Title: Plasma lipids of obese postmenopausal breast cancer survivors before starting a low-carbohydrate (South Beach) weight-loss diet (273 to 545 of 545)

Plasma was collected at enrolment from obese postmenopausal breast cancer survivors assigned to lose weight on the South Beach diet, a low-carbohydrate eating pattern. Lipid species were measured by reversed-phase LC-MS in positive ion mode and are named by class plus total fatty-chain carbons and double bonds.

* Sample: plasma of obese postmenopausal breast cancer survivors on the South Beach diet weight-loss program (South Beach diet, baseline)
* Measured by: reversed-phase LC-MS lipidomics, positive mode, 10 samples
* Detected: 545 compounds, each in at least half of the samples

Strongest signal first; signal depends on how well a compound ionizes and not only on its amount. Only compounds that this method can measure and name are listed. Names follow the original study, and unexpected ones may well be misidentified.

* PC 39:7
* PE 40:4
* CE 16:1
* DG 40:7
* TG 55:8
* TG 57:6
* TG 42:2
* TG 62:13
* PC 38:4
* DG 32:0
* TG 57:8
* CE 22:5
* TG 57:3
* PE 21:4
* PS 35:1
* DG 38:4
* LPC 24:0
* LPC P-20:0
* PC P-34:2
* DG 32:2
* LPE 22:5
* PE P-36:1
* PE 32:0
* PC 29:0
* PC 21:0
* PC 40:2
* SM 44:1
* TG 60:7
* PA 34:0
* PE 34:3
* TG 55:1
* TG 57:2
* TG 40:0
* PC 41:6
* TG 60:3
* TG 57:4
* PC 42:2
* PC 32:0
* TG 40:1
* TG 60:4
* TG 46:0
* TG 57:5
* TG 62:12
* PS 36:4
* TG 60:5
* PC P-36:4
* TG 60:6
* TG 62:14
* PE 34:0
* TG 62:11
* TG 58:1
* DG 34:0
* TG 59:3
* PC 19:1
* TG 59:4
* LPE 20:3
* DG 40:8
* TG 56:11
* TG 57:9
* TG 52:3
* PC 40:1
* PE P-38:2
* PC 41:5
* SM 35:0
* PC 34:2
* PC 41:1
* PC 17:0
* TG 59:2
* LPC 22:0
* PC 32:4
* PC P-42:4
* PC 39:8
* PC 42:3
* PE 37:4
* TG 60:2
* PE P-42:5
* PC P-40:4
* PE 35:2
* SM 30:0
* SM 43:0
* DG 38:7
* PC 42:4
* PC P-37:1
* PC 44:4
* PE P-40:3
* PC 20:2
* PE 40:8
* LPE 20:5
* CE 22:4
* CE 17:1
* PE 21:3
* DG 40:6
* PC 42:11
* DG 38:3
* PE 38:2
* DG 38:2
* PC 44:5
* PE 35:1
* DG 34:4
* PE P-42:4
* PE P-42:6
* PC P-38:4
* DG 40:5
* TG 55:9
* TG 62:10
* SM 28:1
* DG 35:2
* PS 36:2
* PE 38:7
* PE 19:2
* PC 30:2
* PC 44:11
* TG 56:0
* PE 42:7
* LPC 26:0
* PE P-38:1
* PC P-40:3
* PC 33:4
* PC 21:3
* SM 39:4
* PC 41:4
* TG 59:7
* DG 33:4
* LPE 22:4
* TG 59:10
* PS 36:3
* TG 59:5
* TG 62:6
* DG 35:1
* LPC 24:1
* PE 40:3
* TG 62:5
* PE P-34:3
* PC 40:0
* PA 22:0
* SM 31:0
* DG 36:0
* PC 23:5
* DG 30:0
* PC 26:0
* PE 40:1
* PC 44:12
* TG 59:6
* PC P-42:5
* DG 38:1
* PS 34:1
* TG 57:10
* DG 33:1
* DG 42:6
* DG 35:3
* DG 33:3
* PC 17:1
* PC 42:1
* PE P-20:0
* LPC 22:1
* PC 28:1
* TG 61:4
* LPC 26:1
* DG 25:2
* PE 19:1
* TG 57:1
* MG 18:2
* DG 33:2
* LPC 23:0
* LPE 17:0
* PE P-18:0
* TG 62:9
* PC 39:2
* PE P-34:0
* TG 61:5
* TG 60:1
* PC 41:2
* PC 44:2
* TG 62:4
* SM 29:1
* PC 23:4
* PE P-32:1
* DG 26:1
* LPE 16:1
* DG 42:10
* TG 62:7
* PE 35:0
* DG 32:3
* CerP 42:2
* PE P-32:0
* DG 36:6
* TG 59:1
* PC P-44:2
* TG 62:8
* TG 61:3
* PC 44:1
* PE P-40:1
* TG 62:3
* PC P-33:1
* PC 37:0
* TG 55:0
* DG 37:2
* MG 18:0
* PC 36:3
* PC 22:2
* PE 36:0
* LPE 18:3
* MG 18:1
* PE 32:1
* LPE 20:1
* PC 47:4
* TG 62:15
* TG 61:2
* PC 44:8
* DG 28:2
* PE 33:2
* DG 37:3
* DG 30:1
* PC 38:0
* PC 44:7
* DG 33:0
* PC 43:3
* TG 62:2
* PE 33:1
* TG 59:12
* PC 31:4
* PE 35:4
* TG 58:0
* SM 45:1
* PC 31:6
* PS 34:2
* PE P-36:0
* TG 64:7
* DG 40:9
* DG 42:9
* PS 40:4
* PE P-33:1
* TG 64:6
* DG 42:8
* PS 38:4
* DG 40:3
* LPC 24:4
* PC 36:8
* PE 32:2 or PC 29:2
* SM 28:0
* DG 38:0
* PE 23:4
* DG 31:0
* PC 16:0
* DG 30:3
* DG 30:2
* LPE 22:0
* TG 57:0
* DG 40:4
* PS 38:5
* PC 21:1
* DG 35:4
* PS 38:3
* TG 64:16
* PS 40:6
* DG 26:2
* DG 34:5
* PS 35:2
* TG 64:3
* DG 37:4
* DG 31:1
* TG 62:1
* PC 20:3
* PC 30:4
* TG 54:4
* DG 28:0
* DG 28:1
* DG 30:4
* DG 29:0
* DG 28:3
* DG 31:2
* DG 24:0
* DG 26:0